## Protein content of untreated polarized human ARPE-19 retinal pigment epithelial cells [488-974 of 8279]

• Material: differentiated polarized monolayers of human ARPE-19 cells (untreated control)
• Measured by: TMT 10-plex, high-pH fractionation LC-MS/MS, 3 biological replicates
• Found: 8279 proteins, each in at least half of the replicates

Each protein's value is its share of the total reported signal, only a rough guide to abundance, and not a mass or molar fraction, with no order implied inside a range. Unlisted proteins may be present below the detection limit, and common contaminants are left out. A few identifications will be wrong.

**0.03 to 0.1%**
ABCC1 (Multidrug resistance-associated protein 1); ABLIM1 (Actin-binding LIM protein 1); ACAA2 (3-ketoacyl-CoA thiolase, mitochondrial); ACACA (Acetyl-CoA carboxylase 1); ACSL4 (Long-chain-fatty-acid--CoA ligase 4); ACTR2 (Actin-related protein 2); AFG3L2 (Mitochondrial inner membrane m-AAA protease component AFG3L2); AHCY (Adenosylhomocysteinase); ALDH18A1 (Delta-1-pyrroline-5-carboxylate synthase); ALDH1B1 (Aldehyde dehydrogenase X, mitochondrial); ALDH7A1 (Alpha-aminoadipic semialdehyde dehydrogenase); ANP32A (Acidic leucine-rich nuclear phosphoprotein 32 family member A); AP2A2 (AP-2 complex subunit alpha-2); AP3B1 (AP-3 complex subunit beta-1); AP3D1 (AP-3 complex subunit delta-1); ARF4 (ADP-ribosylation factor 4); ARHGDIA (Rho GDP-dissociation inhibitor 1); ASCC3 (Activating signal cointegrator 1 complex subunit 3); ATP5PD (ATP synthase peripheral stalk subunit d, mitochondrial); BAZ1B (Tyrosine-protein kinase BAZ1B); BCLAF1 (Bcl-2-associated transcription factor 1); BZW1 (eIF5-mimic protein 2); CAD (Multifunctional protein CAD).
CAPN1 (Calpain-1 catalytic subunit); CAPRIN1 (Caprin-1); CARS1 (Cysteine--tRNA ligase, cytoplasmic); CAV1 (Caveolin-1); CBR1 (Carbonyl reductase [NADPH] 1); CCAR1 (Cell division cycle and apoptosis regulator protein 1); CCN1 (CCN family member 1); CCN2 (CCN family member 2); CDC5L (Cell division cycle 5-like protein); CDH2 (Cadherin-2); CLIC1 (Chloride intracellular channel protein 1); CNN2 (Calponin); CPD (Carboxypeptidase D); DARS1 (Aspartate--tRNA ligase, cytoplasmic); DDOST (Dolichyl-diphosphooligosaccharide--protein glycosyltransferase 48 kDa subunit); DDX21 (Nucleolar RNA helicase 2); DEK (Protein DEK); DIAPH1 (Protein diaphanous homolog 1); DLG5 (Disks large homolog 5); DNM2 (Dynamin-2); DSTN (Destrin); DYNC1I2 (Cytoplasmic dynein 1 intermediate chain 2); EIF2S3 (Eukaryotic translation initiation factor 2 subunit 3).
EIF4A3 (Eukaryotic initiation factor 4A-III); EPPK1 (Epiplakin); ERLIN2 (Erlin-2); ETF1 (Eukaryotic peptide chain release factor subunit 1); FILIP1L (Filamin A-interacting protein 1-like); FKBP10 (Peptidyl-prolyl cis-trans isomerase FKBP10); FKBP4 (Peptidyl-prolyl cis-trans isomerase FKBP4); FLOT1 (Flotillin-1); FLOT2 (Flotillin-2); FNDC3B (Fibronectin type III domain-containing protein 3B); FUS (RNA-binding protein FUS); FYCO1 (FYVE and coiled-coil domain-containing protein 1); GCC2 (GRIP and coiled-coil domain-containing protein 2); GFPT1 (Glutamine--fructose-6-phosphate aminotransferase [isomerizing] 1); GGH (Gamma-glutamyl hydrolase); GLB1 (Beta-galactosidase); GMPS (GMP synthase [glutamine-hydrolyzing]); GSPT1 (Eukaryotic peptide chain release factor GTP-binding subunit ERF3A); HDAC2 (Histone deacetylase 2); HM13 (Signal peptide peptidase); HMGB1 (High mobility group protein B1); HP1BP3 (Heterochromatin protein 1-binding protein 3); HPCAL1 (Hippocalcin-like protein 1).
IARS2 (Isoleucine--tRNA ligase, mitochondrial); IDH2 (Isocitrate dehydrogenase [NADP], mitochondrial); IGFBP7 (Insulin-like growth factor-binding protein 7); IMPDH2 (Inosine-5'-monophosphate dehydrogenase 2); KARS1 (Lysine--tRNA ligase); KIAA0368 (Proteasome-associated protein ECM29 homolog); KIAA1217 (Sickle tail protein homolog); KLC1 (Kinesin light chain 1); LAMB2 (Laminin subunit beta-2); LAMC1 (Laminin subunit gamma-1); LASP1 (LIM and SH3 domain protein 1); LMAN2 (Vesicular integral-membrane protein VIP36); LONP1 (Lon protease homolog, mitochondrial); LRBA (Lipopolysaccharide-responsive and beige-like anchor protein); LRRC59 (Leucine-rich repeat-containing protein 59); LRRFIP1 (Leucine-rich repeat flightless-interacting protein 1); LUZP1 (Leucine zipper protein 1); MAN2A1 (Alpha-mannosidase 2); MANF (Mesencephalic astrocyte-derived neurotrophic factor); MARS1 (Methionine--tRNA ligase, cytoplasmic); MDH1 (Malate dehydrogenase, cytoplasmic); MLEC (Malectin); MSH6 (DNA mismatch repair protein Msh6).
MTREX (Exosome RNA helicase MTR4); NAA15 (N-alpha-acetyltransferase 15, NatA auxiliary subunit); NAMPT (Nicotinamide phosphoribosyltransferase); NANS (N-acetylneuraminate-9-phosphate synthase); NBAS (NBAS subunit of NRZ tethering complex); NEXN (Nexilin); NHERF1 (Na(+)/H(+) exchange regulatory cofactor NHE-RF1); NOP56 (Nucleolar protein 56); NOP58 (Nucleolar protein 58); NQO1 (NAD(P)H dehydrogenase [quinone] 1); NUCB1 (Nucleobindin-1); NUP153 (Nuclear pore complex protein Nup153); NUP205 (Nuclear pore complex protein Nup205); NUP93 (Nuclear pore complex protein Nup93); NUP98 (Nuclear pore complex protein Nup98-Nup96); OGDH (2-oxoglutarate dehydrogenase complex component E1); OLA1 (Obg-like ATPase 1); PAICS (Bifunctional phosphoribosylaminoimidazole carboxylase/phosphoribosylaminoimidazole succinocarboxamide synthetase); PAPSS2 (Bifunctional 3'-phosphoadenosine 5'-phosphosulfate synthase 2); PARP4 (Protein mono-ADP-ribosyltransferase PARP4); PAWR (PRKC apoptosis WT1 regulator protein); PBRM1 (Protein polybromo-1); PCBP1 (Poly(rC)-binding protein 1).
PCNA (Proliferating cell nuclear antigen); PDCD11 (Protein RRP5 homolog); PDS5B (Sister chromatid cohesion protein PDS5 homolog B); PFKL (ATP-dependent 6-phosphofructokinase, liver type); PHB2 (Prohibitin-2); PHLDB2 (Pleckstrin homology-like domain family B member 2); PLOD3 (Multifunctional procollagen lysine hydroxylase and glycosyltransferase LH3); PPME1 (Protein phosphatase methylesterase 1); PPP1R13L (RelA-associated inhibitor); PRDX3 (Thioredoxin-dependent peroxide reductase, mitochondrial); PRDX5 (Peroxiredoxin-5, mitochondrial); PRPF19 (Pre-mRNA-processing factor 19); PRPF6 (Pre-mRNA-processing factor 6); PSMA1 (Proteasome subunit alpha type-1); PSMA6 (Proteasome subunit alpha type); PSMC1 (26S proteasome regulatory subunit 4); PSMC3 (26S proteasome regulatory subunit 6A); PSMC4 (26S proteasome regulatory subunit 6B); PSMD12 (26S proteasome non-ATPase regulatory subunit 12); PTBP1 (Polypyrimidine tract-binding protein 1); PTPN1 (Tyrosine-protein phosphatase non-receptor type 1); PUF60 (Poly(U)-binding-splicing factor PUF60); PXDN (Peroxidasin homolog).
PYGB (Glycogen phosphorylase, brain form); RAB2A (Ras-related protein Rab-2A); RAC1 (Ras-related C3 botulinum toxin substrate 1); RDX (Radixin); RECQL (ATP-dependent DNA helicase Q1); RHOA (Transforming protein RhoA); RNH1 (Ribonuclease inhibitor); RO60 (RNA-binding protein RO60); ROCK1 (Rho-associated protein kinase 1); RPA1 (Replication protein A 70 kDa DNA-binding subunit); RPL11 (Large ribosomal subunit protein uL5); RPL12 (Large ribosomal subunit protein uL11); RPL13 (Large ribosomal subunit protein eL13); RPL18A (Large ribosomal subunit protein eL20); RPL30 (Large ribosomal subunit protein eL30); RPL7 (Large ribosomal subunit protein uL30); RPL7A (Large ribosomal subunit protein eL8); RPLP2 (Large ribosomal subunit protein P2); RPS10 (Small ribosomal subunit protein eS10); RPS13 (Small ribosomal subunit protein uS15); RPS19 (Small ribosomal subunit protein eS19); RPS24 (Small ribosomal subunit protein eS24); RPS6 (Small ribosomal subunit protein eS6).
RPS8 (Small ribosomal subunit protein eS8); RSL1D1 (Ribosomal L1 domain-containing protein 1); RTCB (RNA-splicing ligase RtcB homolog); SART1 (U4/U6.U5 tri-snRNP-associated protein 1); SART3 (Spliceosome associated factor 3, U4/U6 recycling protein); SCARB2 (Lysosome membrane protein 2); SCP2 (Sterol carrier protein 2); SEC23A (Protein transport protein Sec23A); SERPINE1 (Plasminogen activator inhibitor 1); SF3A3 (Splicing factor 3A subunit 3); SHMT2 (Serine hydroxymethyltransferase, mitochondrial); SKIC3 (Superkiller complex protein 3); SLC25A3 (Solute carrier family 25 member 3); SLC25A6 (ADP/ATP translocase 3); SLK (STE20-like serine/threonine-protein kinase); SON (Protein SON); SPECC1L (Cytospin-A); SRPRA (Signal recognition particle receptor subunit alpha); STT3A (Dolichyl-diphosphooligosaccharide--protein glycosyltransferase subunit STT3A); TARS1 (Threonine--tRNA ligase 1, cytoplasmic); TCERG1 (Transcription elongation regulator 1); TCOF1 (Treacle protein); TNS1 (Tensin-1).
TOR1AIP1 (Torsin-1A-interacting protein 1); TPM4 (Tropomyosin alpha-4 chain); TPP2 (Tripeptidyl-peptidase 2); TPT1 (Translationally-controlled tumor protein); TRIO (Triple functional domain protein); TRIOBP (TRIO and F-actin-binding protein); TRIP11 (Thyroid receptor-interacting protein 11); UFL1 (E3 UFM1-protein ligase 1); UGP2 (UTP--glucose-1-phosphate uridylyltransferase); USP14 (Ubiquitin carboxyl-terminal hydrolase 14); USP5 (Ubiquitin carboxyl-terminal hydrolase 5); USP7 (Ubiquitin carboxyl-terminal hydrolase 7); VPS13C (Intermembrane lipid transfer protein VPS13C); VPS35 (Vacuolar protein sorting-associated protein 35); YARS1 (Tyrosine--tRNA ligase, cytoplasmic); YLPM1 (YLP motif-containing protein 1); YWHAG (14-3-3 protein gamma); ZNF185 (Zinc finger protein 185); ZNF638 (Zinc finger protein 638).

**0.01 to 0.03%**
ABCC4 (ATP-binding cassette sub-family C member 4); ACAD9 (Complex I assembly factor ACAD9, mitochondrial); ACAT1 (Acetyl-CoA acetyltransferase, mitochondrial); ACTR1B (Beta-centractin); ADH5 (Alcohol dehydrogenase class-3); AGPS (Alkyldihydroxyacetonephosphate synthase, peroxisomal); AHCTF1 (Protein ELYS); AIFM1 (Apoptosis-inducing factor 1, mitochondrial); AK2 (Adenylate kinase 2, mitochondrial).
AKR1A1 (Aldo-keto reductase family 1 member A1); AKR1B1 (Aldo-keto reductase family 1 member B1); ALDH4A1 (Delta-1-pyrroline-5-carboxylate dehydrogenase, mitochondrial); ALDH9A1 (4-trimethylaminobutyraldehyde dehydrogenase); ALDOC (Fructose-bisphosphate aldolase C); ALYREF (THO complex subunit 4); AMPD2 (AMP deaminase 2); ANXA11 (Annexin A11); AP2B1 (AP-2 complex subunit beta).
API5 (Apoptosis inhibitor 5); APMAP (Adipocyte plasma membrane-associated protein); APP (Amyloid-beta precursor protein); ARF3 (ADP-ribosylation factor 3); ARFGEF1 (Brefeldin A-inhibited guanine nucleotide-exchange protein 1); ARHGAP1 (Rho GTPase-activating protein 1); ARHGAP35 (Rho GTPase-activating protein 35); ARPC1B (Actin-related protein 2/3 complex subunit 1B); ATAD3A (ATPase family AAA domain-containing protein 3A).
ATIC (Bifunctional purine biosynthesis protein ATIC); ATP13A1 (Endoplasmic reticulum transmembrane helix translocase); ATP1B1 (Sodium/potassium-transporting ATPase subunit beta-1); ATP1B3 (Sodium/potassium-transporting ATPase subunit beta-3); ATP5F1C (ATP synthase F(1) complex subunit gamma, mitochondrial); ATRX (Transcriptional regulator ATRX); BAIAP2 (BAR/IMD domain-containing adapter protein 2); BCL2L13 (Bcl-2-like protein 13); BOD1L1 (Biorientation of chromosomes in cell division protein 1-like 1).
CACNA2D1 (Voltage-dependent calcium channel subunit alpha-2/delta-1); CACYBP (Calcyclin-binding protein); CAP2 (Adenylyl cyclase-associated protein 2); CAPZA2 (F-actin-capping protein subunit alpha-2); CASK (Peripheral plasma membrane protein CASK); CAT (Catalase); CBX5 (Chromobox protein homolog 5); CCDC47 (PAT complex subunit CCDC47); CCDC80 (Coiled-coil domain-containing protein 80).
CD2AP (CD2-associated protein); CDC37 (Hsp90 co-chaperone Cdc37); CDC42 (Cell division control protein 42 homolog); CHCHD3 (MICOS complex subunit MIC19); CLASP1 (CLIP-associating protein 1); CLINT1 (Clathrin interactor 1); CNDP2 (Cytosolic non-specific dipeptidase); CNP (2',3'-cyclic-nucleotide 3'-phosphodiesterase); COLGALT1 (Procollagen galactosyltransferase 1).
CPNE3 (Copine-3); CROCC (Rootletin); CS (Citrate synthase, mitochondrial); CTSA (Carboxypeptidase); CTSC (Dipeptidyl peptidase 1); CTSH (Pro-cathepsin H); CUL1 (Cullin-1); CUL2 (Cullin-2); CXADR (Coxsackievirus and adenovirus receptor).
CYFIP1 (Cytoplasmic FMR1-interacting protein 1); DCTN2 (Dynactin subunit 2); DDX27 (Probable ATP-dependent RNA helicase DDX27); DDX42 (ATP-dependent RNA helicase DDX42); DDX6 (Probable ATP-dependent RNA helicase DDX6); DHX29 (ATP-dependent RNA helicase DHX29); DIDO1 (Death-inducer obliterator 1); DKC1 (H/ACA ribonucleoprotein complex subunit DKC1); DNAJA2 (DnaJ homolog subfamily A member 2).
DNAJB1 (DnaJ homolog subfamily B member 1); DNAJC3 (DnaJ homolog subfamily C member 3); DNAJC8 (DnaJ homolog subfamily C member 8); DOCK5 (Dedicator of cytokinesis protein 5); DOCK7 (Dedicator of cytokinesis protein 7); ECHS1 (Enoyl-CoA hydratase, mitochondrial); EIF2AK2 (Interferon-induced, double-stranded RNA-activated protein kinase); EIF2S1 (Eukaryotic translation initiation factor 2 subunit 1); EIF3D (Eukaryotic translation initiation factor 3 subunit D).
EIF3E (Eukaryotic translation initiation factor 3 subunit E); EIF3G (Eukaryotic translation initiation factor 3 subunit G); EIF3H (Eukaryotic translation initiation factor 3 subunit H); EIF3I (Eukaryotic translation initiation factor 3 subunit I); EIF4B (Eukaryotic translation initiation factor 4B); EIF4G3 (Eukaryotic translation initiation factor 4 gamma 3); EIF5 (Eukaryotic translation initiation factor 5); EIF5A (Eukaryotic translation initiation factor 5A-1); EPS15L1 (Epidermal growth factor receptor substrate 15-like 1).
ESYT2 (Extended synaptotagmin-2); ETFA (Electron transfer flavoprotein subunit alpha, mitochondrial); ETFB (Electron transfer flavoprotein subunit beta); EXOC4 (Exocyst complex component 4); EXOSC10 (Exosome complex component 10); FAM114A1 (Protein NOXP20); FARSB (Phenylalanine--tRNA ligase beta subunit); FBL (rRNA 2'-O-methyltransferase fibrillarin); FH (Fumarate hydratase, mitochondrial).
FRYL (Protein furry homolog-like); FUBP3 (Far upstream element-binding protein 3); FXR1 (RNA-binding protein FXR1); GAA (Lysosomal alpha-glucosidase); GART (Trifunctional purine biosynthetic protein adenosine-3); GNA11 (Guanine nucleotide-binding protein subunit alpha-11); GNB1 (Guanine nucleotide-binding protein G(I)/G(S)/G(T) subunit beta-1); GOLGA2 (Golgin subfamily A member 2); GPD2 (Glycerol-3-phosphate dehydrogenase, mitochondrial).
GSTM3 (Glutathione S-transferase Mu 3); GTF3C1 (General transcription factor 3C polypeptide 1); GYS1 (Glycogen [starch] synthase, muscle); H2AC18 (Histone H2A type 2-A); H2BC26 (Histone H2B type 3-B); HARS1 (Histidine--tRNA ligase, cytoplasmic); HCFC1 (HCF N-terminal chain 5); HEATR1 (HEAT repeat-containing protein 1); HEXA (Beta-hexosaminidase).
HK2 (Hexokinase-2); HLA-A (HLA class I histocompatibility antigen, A alpha chain); HNRNPDL (Heterogeneous nuclear ribonucleoprotein D-like); HNRNPH3 (Heterogeneous nuclear ribonucleoprotein H3); HSD17B12 (Very-long-chain 3-oxoacyl-CoA reductase); HSPA4L (Heat shock 70 kDa protein 4L); HSPE1 (10 kDa heat shock protein, mitochondrial); HSPE1-MOB4 (Protein HSPE1-MOB4); HTATSF1 (17S U2 SnRNP complex component HTATSF1).
IGF2BP2 (Insulin-like growth factor 2 mRNA-binding protein 2); ILK (Scaffold protein ILK); INF2 (Inverted formin-2); ITGA7 (Integrin alpha-7); KHDRBS1 (KH domain-containing, RNA-binding, signal transduction-associated protein 1); LAP3 (Cytosol aminopeptidase); LARP1 (La-related protein 1); LGALS3BP (Galectin-3-binding protein); LNPEP (Leucyl-cystinyl aminopeptidase).
LPP (Lipoma-preferred partner); LRPAP1 (Alpha-2-macroglobulin receptor-associated protein); LSS (Lanosterol synthase); LUC7L2 (Putative RNA-binding protein Luc7-like 2); MACROH2A2 (Core histone macro-H2A.2); MAGED2 (Melanoma-associated antigen D2); MAPK1 (Mitogen-activated protein kinase 1); MAPRE1 (Microtubule-associated protein RP/EB family member 1); MCM3 (DNA replication licensing factor MCM3).
MCM6 (DNA replication licensing factor MCM6); MESD (LRP chaperone MESD); MET (Hepatocyte growth factor receptor); MSH2 (DNA mismatch repair protein Msh2); MTA2 (Metastasis-associated protein MTA2); MTOR (Serine/threonine-protein kinase mTOR); MYBBP1A (Myb-binding protein 1A); MYO5A (Unconventional myosin-Va); MYO9B (Unconventional myosin-IXb).
NAP1L1 (Nucleosome assembly protein 1-like 1); NAT10 (RNA cytidine acetyltransferase); NAV1 (Neuron navigator 1); NCEH1 (Neutral cholesterol ester hydrolase 1); NDUFS1 (NADH-ubiquinone oxidoreductase 75 kDa subunit, mitochondrial); NF2 (Merlin); NIPBL (Nipped-B-like protein); NSUN2 (RNA cytosine C(5)-methyltransferase NSUN2); NUP133 (Nuclear pore complex protein Nup133).
NUP155 (Nuclear pore complex protein Nup155); NUP210 (Nuclear pore membrane glycoprotein 210); NUP214 (Nuclear pore complex protein Nup214); OAT (Ornithine aminotransferase, mitochondrial); OPA1 (Dynamin-like GTPase OPA1, mitochondrial); PACSIN2 (Protein kinase C and casein kinase substrate in neurons protein 2); PAFAH1B1 (Platelet-activating factor acetylhydrolase IB subunit beta); PALM2AKAP2 (PALM2-AKAP2 fusion protein); PAPSS1 (Bifunctional 3'-phosphoadenosine 5'-phosphosulfate synthase 1).
PARK7 (Parkinson disease protein 7); PCNT (Pericentrin); PDGFRB (Platelet-derived growth factor receptor beta); PDHB (Pyruvate dehydrogenase E1 component subunit beta, mitochondrial); PDIA5 (Protein disulfide-isomerase A5); PDS5A (Sister chromatid cohesion protein PDS5 homolog A); PEBP1 (Phosphatidylethanolamine-binding protein 1); PGD (6-phosphogluconate dehydrogenase, decarboxylating); PGRMC2 (Membrane-associated progesterone receptor component 2).
PHB1 (Prohibitin 1); PHGDH (D-3-phosphoglycerate dehydrogenase); PHLDB1 (Pleckstrin homology-like domain family B member 1); PI4KA (Phosphatidylinositol 4-kinase alpha); PLIN3 (Perilipin-3); PML (Protein PML); PNN (Pinin); POLR2A (DNA-directed RNA polymerase II subunit RPB1); PPA1 (Inorganic pyrophosphatase).
PPFIA1 (Liprin-alpha-1); PPM1G (Protein phosphatase 1G); PRDX2 (Peroxiredoxin-2); PREP (Prolyl endopeptidase); PRP4K (Serine/threonine-protein kinase PRP4 homolog); PSMA4 (Proteasome subunit alpha type-4); PSMA5 (Proteasome subunit alpha type-5); PSMC6 (26S protease regulatory subunit 10B); PSMD6 (26S proteasome non-ATPase regulatory subunit 6).
PSME1 (Proteasome activator complex subunit 1); PTMS (Parathymosin); PTPN23 (Tyrosine-protein phosphatase non-receptor type 23); RAB10 (Ras-related protein Rab-10); RAB11B (Ras-related protein Rab-11B); RAB14 (Ras-related protein Rab-14); RAB5C (Ras-related protein Rab-5C); RALY (RNA-binding protein Raly); RANGAP1 (Ran GTPase-activating protein 1).
RBM14 (RNA-binding protein 14); RBM25 (RNA-binding protein 25); RCC2 (Protein RCC2); RNMT (mRNA cap guanine-N(7) methyltransferase); RPL15 (Large ribosomal subunit protein eL15); RPL23 (Large ribosomal subunit protein uL14); RPL24 (Large ribosomal subunit protein eL24); RPL8 (Large ribosomal subunit protein uL2); RPS12 (Small ribosomal subunit protein eS12).
RPS15A (Small ribosomal subunit protein uS8); RPS16 (Small ribosomal subunit protein uS9); RPS17 (Small ribosomal subunit protein eS17); RPS18 (Small ribosomal subunit protein uS13); RRAS2 (Ras-related protein R-Ras2); RSF1 (Remodeling and spacing factor 1); RUVBL1 (RuvB-like 1); SAE1 (SUMO-activating enzyme subunit 1); SBDS (Ribosome maturation protein SBDS).
SCRIB (Protein scribble homolog); SDF4 (45 kDa calcium-binding protein); SDHA (Succinate dehydrogenase [ubiquinone] flavoprotein subunit, mitochondrial); SEC23IP (SEC23-interacting protein); SEC24C (Protein transport protein Sec24C); SEPT10 (Septin 10, isoform CRA_c); SERPINB6 (Serpin B6); SHTN1 (Shootin-1); SKP1 (S-phase kinase-associated protein 1).
SLIT3 (Slit homolog 3 protein); SLTM (SAFB-like transcription modulator); SMARCA2 (SWI/SNF-related matrix-associated actin-dependent regulator of chromatin subfamily A member 2); SMC4 (Structural maintenance of chromosomes protein 4); SMCHD1 (Structural maintenance of chromosomes flexible hinge domain-containing protein 1); SMU1 (WD40 repeat-containing protein SMU1); SNRNP70 (U1 small nuclear ribonucleoprotein 70 kDa); SNRPD2 (Small nuclear ribonucleoprotein Sm D2); SNX2 (Sorting nexin-2).
SNX6 (Sorting nexin-6); SP100 (Nuclear autoantigen Sp-100); SPAG9 (C-Jun-amino-terminal kinase-interacting protein 4); SRP54 (Signal recognition particle subunit SRP54); SRP68 (Signal recognition particle subunit SRP68); SRP72 (Signal recognition particle subunit SRP72); SRSF6 (Serine/arginine-rich splicing factor 6); SSRP1 (FACT complex subunit SSRP1); STAM (Signal transducing adapter molecule 1).
STMN1 (Stathmin); STXBP3 (Syntaxin-binding protein 3); SUN2 (SUN domain-containing protein 2); SUPT5H (Transcription elongation factor SPT5); SWAP70 (Switch-associated protein 70); TENM4 (Teneurin-4); TICAM2 (TIR domain-containing adapter molecule 2); TM9SF2 (Transmembrane 9 superfamily member 2); TMED10 (Transmembrane emp24 domain-containing protein 10).
TMED2 (Transmembrane emp24 domain-containing protein 2); TMED9 (Transmembrane emp24 domain-containing protein 9); TMEM43 (Transmembrane protein 43); TP53BP1 (TP53-binding protein 1); TPD52L2 (Tumor protein D54); TRIM25 (E3 ubiquitin/ISG15 ligase TRIM25); TUBA4A (Tubulin alpha-4A chain); TWF1 (Twinfilin-1); UBA2 (SUMO-activating enzyme subunit 2).
UBA6 (Ubiquitin-like modifier-activating enzyme 6); UBAP2L (Ubiquitin-associated protein 2-like); UGDH (UDP-glucose 6-dehydrogenase); UNC45A (Protein unc-45 homolog A); UTP20 (Small subunit processome component 20 homolog); VAPA (Vesicle-associated membrane protein-associated protein A); VASP (Vasodilator-stimulated phosphoprotein); VAT1 (Synaptic vesicle membrane protein VAT-1 homolog); VLDLR (Very low-density lipoprotein receptor).
VPS13A (Intermembrane lipid transfer protein VPS13A); XRN2 (5'-3' exoribonuclease 2); YWHAH (14-3-3 protein eta); ZFR (Zinc finger RNA-binding protein); ZYX (Zyxin).